Title: LOC679794 (Protein LOC679794), Rattus norvegicus

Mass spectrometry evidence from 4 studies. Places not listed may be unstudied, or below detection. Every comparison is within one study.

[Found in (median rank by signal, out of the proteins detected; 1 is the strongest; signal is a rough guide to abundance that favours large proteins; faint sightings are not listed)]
* R28 cells  no. 770 of 4200 (1 study)
* periodontal ligament  no. 380 of 600 (1 study)

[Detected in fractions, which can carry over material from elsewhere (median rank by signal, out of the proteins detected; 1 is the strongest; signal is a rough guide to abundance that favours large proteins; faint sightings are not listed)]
* L6 myoblasts, membranes  no. 1800 of 6200 (1 study)

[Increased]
* membrane-enriched fraction of rat L6 myoblast cell line differentiated into myotubes | 3 days of differentiation vs undifferentiated myoblasts | 1.3× (n=3)
* membrane-enriched fraction of rat L6 myoblast cell line differentiated into myotubes | 7-day myotubes vs undifferentiated myoblasts | 1.4× (n=3)

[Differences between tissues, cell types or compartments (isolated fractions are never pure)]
* Rattus norvegicus brain | synaptic vesicle fraction vs synaptosome fraction | 31× lower (n=3)